**Proteins co-purifying with MCL1 from human U2OS cells after HUWE1 knockdown**

MCL1 was immunoprecipitated from human U2OS osteosarcoma cells in which the HECT E3 ubiquitin ligase HUWE1 had been depleted by siRNA, and compared with a control IgG pull-down from the same cells. HUWE1, also known as MULE, ubiquitinates the short-lived anti-apoptotic protein MCL1 and targets it for degradation. MCL1 restrains pro-apoptotic BCL-2 family proteins such as BAK and BIM.

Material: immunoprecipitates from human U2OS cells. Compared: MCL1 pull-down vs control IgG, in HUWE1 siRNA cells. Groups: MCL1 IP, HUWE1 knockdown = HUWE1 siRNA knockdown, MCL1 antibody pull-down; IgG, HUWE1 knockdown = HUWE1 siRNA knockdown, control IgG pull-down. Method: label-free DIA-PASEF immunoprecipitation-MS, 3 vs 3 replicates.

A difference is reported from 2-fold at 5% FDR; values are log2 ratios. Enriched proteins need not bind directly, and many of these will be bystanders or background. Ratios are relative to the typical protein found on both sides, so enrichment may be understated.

Of 737 proteins tested, 197 were enriched.

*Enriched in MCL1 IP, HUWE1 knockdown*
symbol	description	log2 ratio	replicates agreeing
LMNB1	Lamin-B1	+9.1	3/3
IRF2BPL	Probable E3 ubiquitin-protein ligase IRF2BPL	+7.8	3/3
GOLGA3	Golgin subfamily A member 3	+7.7	3/3
DPYSL2	Dihydropyrimidinase-related protein 2	+6.2	3/3
CASC3	Protein CASC3	+4.5	3/3
THOC6	THO complex subunit 6	+4.4	3/3
HDAC2	Histone deacetylase 2	+4.4	3/3
EIF4A3	Eukaryotic initiation factor 4A-III	+4.3	3/3
RBM8A	RNA-binding protein 8A	+4.2	3/3
MAGOH/MAGOHB	Protein mago nashi homolog	+4.2	3/3
LMNA	Prelamin-A/C	+4.0	3/3
THOC7	THO complex subunit 7	+3.8	3/3
BCLAF1	Bcl-2-associated transcription factor 1	+3.7	3/3
ERH	Enhancer of rudimentary homolog	+3.6	3/3
CSDE1	Cold shock domain-containing protein E1	+3.5	3/3
UPF2	Regulator of nonsense transcripts 2	+3.5	3/3
CARD10	Caspase recruitment domain-containing protein 10	+3.2	3/3
PGAM5	Serine/threonine-protein phosphatase PGAM5, mitochondrial	+3.1	3/3
THRAP3	Thyroid hormone receptor-associated protein 3	+3.1	3/3
SRSF10	Serine/arginine-rich splicing factor 10	+3.0	3/3
AP2S1	AP-2 complex subunit sigma	+2.9	3/3
STRAP	Serine-threonine kinase receptor-associated protein	+2.8	3/3
PNN	Pinin	+2.6	3/3
KIF1C	Kinesin-like protein KIF1C	+2.6	3/3
SF3A3	Splicing factor 3A subunit 3	+2.4	3/3
HNRNPC	Heterogeneous nuclear ribonucleoproteins C1/C2	+2.4	3/3
PRPF8	Pre-mRNA-processing-splicing factor 8	+2.4	3/3
SF3B1	Splicing factor 3B subunit 1	+2.4	3/3
AP2B1	AP-2 complex subunit beta	+2.3	3/3
AP2A1	AP-2 complex subunit alpha-1	+2.2	3/3
AP2M1	AP-2 complex subunit mu	+2.2	3/3
SF3B5	Splicing factor 3B subunit 5	+2.1	3/3
HSPA1A/HSPA1B	Heat shock 70 kDa protein 1A	+2.1	3/3
ISY1	Pre-mRNA-splicing factor ISY1 homolog	+2.1	3/3
PABPN1	Polyadenylate-binding protein 2	+2.1	3/3
MCRIP1	Mapk-regulated corepressor-interacting protein 1	+2.1	3/3
TCOF1	Treacle protein	+2.1	3/3
TRA2B	Transformer-2 protein homolog beta	+2.0	3/3
DNAJC13	DnaJ homolog subfamily C member 13	+2.0	3/3
SNRNP40	U5 small nuclear ribonucleoprotein 40 kDa protein	+2.0	3/3
NCBP2	Nuclear cap-binding protein subunit 2	+2.0	3/3
SF3B3	Splicing factor 3B subunit 3	+2.0	3/3
HSPA5	Endoplasmic reticulum chaperone BiP	+2.0	3/3
HSPA8	Heat shock cognate 71 kDa protein	+1.9	3/3
RALY	RNA-binding protein Raly	+1.9	3/3
CTBP2	C-terminal-binding protein 2	+1.9	3/3
DYNLL2	Dynein light chain 2, cytoplasmic	+1.9	3/3
TRIP12	E3 ubiquitin-protein ligase TRIP12	+1.9	3/3
EFTUD2	116 kDa U5 small nuclear ribonucleoprotein component	+1.9	3/3
SF3B6	Splicing factor 3B subunit 6	+1.9	3/3
KIF1B	Kinesin-like protein KIF1B	+1.9	3/3
HSPD1	60 kDa heat shock protein, mitochondrial	+1.9	3/3
PRMT1	Protein arginine N-methyltransferase 1	+1.9	3/3
SMU1	WD40 repeat-containing protein SMU1	+1.8	3/3
SNRNP200	U5 small nuclear ribonucleoprotein 200 kDa helicase	+1.8	3/3
SF3B2	Splicing factor 3B subunit 2	+1.8	3/3
FXR1	RNA-binding protein FXR1	+1.8	3/3
DHRS2	Dehydrogenase/reductase SDR family member 2, mitochondrial	+1.7	3/3
PAIP1	Polyadenylate-binding protein-interacting protein 1	+1.7	3/3
APOBEC3B	DNA dC->dU-editing enzyme APOBEC-3B	+1.7	3/3
FMR1	Fragile X messenger ribonucleoprotein 1	+1.6	3/3
ACIN1	Apoptotic chromatin condensation inducer in the nucleus	+1.6	3/3
DDX6	Probable ATP-dependent RNA helicase DDX6	+1.6	3/3
DDX39B	Spliceosome RNA helicase DDX39B	+1.6	3/3
PABPC1	Polyadenylate-binding protein 1	+1.6	3/3
HNRNPDL	Heterogeneous nuclear ribonucleoprotein D-like	+1.5	3/3
HNRNPA2B1	Heterogeneous nuclear ribonucleoproteins A2/B1	+1.5	3/3
HSP90AB1	Heat shock protein HSP 90-beta	+1.5	3/3
HNRNPD	Heterogeneous nuclear ribonucleoprotein D0	+1.4	3/3
UBR5	E3 ubiquitin-protein ligase UBR5	+1.4	3/3
UBB/UBC/RPS27A/…	Polyubiquitin-B	+1.4	3/3
SRSF7	Serine/arginine-rich splicing factor 7	+1.4	3/3
PRPF40A	Pre-mRNA-processing factor 40 homolog A	+1.4	3/3
SNRPB2	U2 small nuclear ribonucleoprotein B''	+1.4	3/3
CPSF2	Cleavage and polyadenylation specificity factor subunit 2	+1.3	3/3
POLR2C	DNA-directed RNA polymerase II subunit RPB3	+1.3	3/3
RBM17	Splicing factor 45	+1.3	3/3
SNRPB/SNRPN	Small nuclear ribonucleoprotein-associated proteins B and B'	+1.2	3/3
SRSF1	Serine/arginine-rich splicing factor 1	+1.2	3/3
HSPA9	Stress-70 protein, mitochondrial	+1.2	3/3
HNRNPR	Heterogeneous nuclear ribonucleoprotein R	+1.2	3/3
HNRNPA1	Heterogeneous nuclear ribonucleoprotein A1	+1.2	3/3
VAPA	Vesicle-associated membrane protein-associated protein A	+1.2	3/3
TUBA1B	Tubulin alpha-1B chain	+1.1	3/3
CPSF1	Cleavage and polyadenylation specificity factor subunit 1	+1.1	3/3
DDX41	Probable ATP-dependent RNA helicase DDX41	+1.1	3/3
PABPC4	Polyadenylate-binding protein 4	+1.1	3/3
FXR2	RNA-binding protein FXR2	+1.1	3/3
ACTL6A	Actin-like protein 6A	+1.1	3/3
ELAVL1	ELAV-like protein 1	+1.1	3/3
SMARCE1	SWI/SNF-related matrix-associated actin-dependent regulator of chromatin subfamily E member 1	+1.1	3/3
SRSF3	Serine/arginine-rich splicing factor 3	+1.1	3/3
DHX15	ATP-dependent RNA helicase DHX15	+1.0	3/3
MATR3	Matrin-3	+1.0	3/3
HNRNPA3	Heterogeneous nuclear ribonucleoprotein A3	+1.0	3/3
BAG2	BAG family molecular chaperone regulator 2	+1.0	3/3
HNRNPK	Heterogeneous nuclear ribonucleoprotein K	+1.0	3/3
SKP1	S-phase kinase-associated protein 1	+1.0	3/3

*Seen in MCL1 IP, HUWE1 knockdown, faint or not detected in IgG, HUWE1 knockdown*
gene name	protein name	replicates detected
IRF2BP2	Interferon regulatory factor 2-binding protein 2	3/3
MCL1	Induced myeloid leukemia cell differentiation protein Mcl-1	3/3
DNM1	Dynamin-1	3/3
IRF2BP1	Interferon regulatory factor 2-binding protein 1	3/3
BAK1	Bcl-2 homologous antagonist/killer	3/3
DPYSL3	Dihydropyrimidinase-related protein 3	3/3
GJA1	Gap junction alpha-1 protein	3/3
BCL2L11	Bcl-2-like protein 11	3/3
CCDC9B	Coiled-coil domain-containing protein 9B	3/3
NCAPD2	Condensin complex subunit 1	3/3
GSE1	Genetic suppressor element 1	3/3
KDM1A	Lysine-specific histone demethylase 1A	3/3
SHROOM3	Protein Shroom3	3/3
SUN2	SUN domain-containing protein 2	3/3
RCOR1	REST corepressor 1	3/3
ROCK2	Rho-associated protein kinase 2	3/3
NCAPH	Condensin complex subunit 2	3/3
CIZ1	Cip1-interacting zinc finger protein	3/3
THOC3	THO complex subunit 3	3/3
TNS2	Tensin-2	3/3
RCOR3	REST corepressor 3	3/3
SMC4	Structural maintenance of chromosomes protein 4	3/3
BMF	Bcl-2-modifying factor	3/3
BCL2L1	Bcl-2-like protein 1	3/3
CCDC9	Coiled-coil domain-containing protein 9	3/3
ZBTB1	Zinc finger and BTB domain-containing protein 1	3/3
OSBPL9	Oxysterol-binding protein-related protein 9	3/3
PRR12	Proline-rich protein 12	3/3
OSBPL10	Oxysterol-binding protein-related protein 10	3/3
SMC2	Structural maintenance of chromosomes protein 2	3/3
INPPL1	Phosphatidylinositol 3,4,5-trisphosphate 5-phosphatase 2	3/3
MLLT1	Protein ENL	3/3
DPYSL4	Dihydropyrimidinase-related protein 4	3/3
CCDC106	Coiled-coil domain-containing protein 106	3/3
BTBD2	BTB/POZ domain-containing protein 2	3/3
THOC1	THO complex subunit 1	3/3
TXLNG	Gamma-taxilin	3/3
THOC5	THO complex subunit 5	3/3
SNX18	Sorting nexin-18	3/3
AFF4	AF4/FMR2 family member 4	3/3
CHTOP	Chromatin target of PRMT1 protein	3/3
SCOC	Short coiled-coil protein	3/3
IQCJ-SCHIP1/SCHIP1	IQCJ-SCHIP1 readthrough transcript protein	3/3
XAB2	Pre-mRNA-splicing factor SYF1	3/3
SRRM2	Serine/arginine repetitive matrix protein 2	3/3
C2CD4C	C2 calcium-dependent domain-containing protein 4C	3/3
UPF3B	Regulator of nonsense transcripts 3B	3/3
CIAO1	Probable cytosolic iron-sulfur protein assembly protein CIAO1	3/3
MDC1	Mediator of DNA damage checkpoint protein 1	3/3
EIF4B	Eukaryotic translation initiation factor 4B	3/3
PTPRF	Receptor-type tyrosine-protein phosphatase F	3/3
KPNA6	Importin subunit alpha-7	3/3
TMEM201	Transmembrane protein 201	3/3
SCAF1	Splicing factor, arginine/serine-rich 19	3/3
GRB2	Growth factor receptor-bound protein 2	3/3
WBP1L	WW domain binding protein 1-like	3/3
CNOT1	CCR4-NOT transcription complex subunit 1	3/3
CNOT9	CCR4-NOT transcription complex subunit 9	3/3
HMG20B	SWI/SNF-related matrix-associated actin-dependent regulator of chromatin subfamily E member 1-related	3/3
BCAS2	Pre-mRNA-splicing factor SPF27	3/3
AFF1	AF4/FMR2 family member 1	3/3
NCAPG	Condensin complex subunit 3	3/3
FYTTD1	UAP56-interacting factor	3/3
TRA2A	Transformer-2 protein homolog alpha	3/3
USP6NL	USP6 N-terminal-like protein	3/3
PLXNB2	Plexin-B2	3/3
CNOT3	CCR4-NOT transcription complex subunit 3	3/3
CNOT7	CCR4-NOT transcription complex subunit 7	3/3
KIF21B	Kinesin-like protein KIF21B	3/3
BAX	Apoptosis regulator BAX	3/3
RPGRIP1L	Protein fantom	3/3
BARGIN/SH3BP1	Bargin	3/3
RBM22	Pre-mRNA-splicing factor RBM22	3/3
VGLL4	Transcription cofactor vestigial-like protein 4	3/3
CDC5L	Cell division cycle 5-like protein	3/3
SAMD1	Sterile alpha motif domain-containing protein 1	3/3
POLR2A	DNA-directed RNA polymerase II subunit RPB1	3/3
MEF2A	Myocyte-specific enhancer factor 2A	3/3
SYT11	Synaptotagmin-11	3/3
FHL2	Four and a half LIM domains protein 2	3/3
NOTCH2	Neurogenic locus notch homolog protein 2	3/3
WWP2	NEDD4-like E3 ubiquitin-protein ligase WWP2	3/3
SNX33	Sorting nexin-33	3/3
RPS6KA1	Ribosomal protein S6 kinase alpha-1	3/3
BTBD1	BTB/POZ domain-containing protein 1	3/3
ITM2B	Integral membrane protein 2B	3/3
KEAP1	Kelch-like ECH-associated protein 1	3/3
MIDEAS	Mitotic deacetylase-associated SANT domain protein	3/3
POLR2H	DNA-directed RNA polymerases I, II, and III subunit RPABC3	3/3
CDC40	Pre-mRNA-processing factor 17	3/3
FBXW11	F-box/WD repeat-containing protein 11	3/3
SF3A2	Splicing factor 3A subunit 2	3/3
SYF2	Pre-mRNA-splicing factor SYF2	3/3
PHF5A	PHD finger-like domain-containing protein 5A	3/3
SNRPC	U1 small nuclear ribonucleoprotein C	3/3
POLDIP3	Polymerase delta-interacting protein 3	3/3
CRNKL1	Crooked neck-like protein 1	3/3
SUN1	SUN domain-containing protein 1	3/3
SYNE2	Nesprin-2	3/3

MCL1 itself and the pro-apoptotic partners BAK1 and BCL2L11 (BIM) were detected only in the MCL1 pull-downs, as expected for the bait complex. Much of the remaining enrichment is nuclear: lamins, exon junction complex and THO complex proteins, splicing factors and HDAC2. These could be indirect or antibody-related co-purifiers rather than direct MCL1 binders.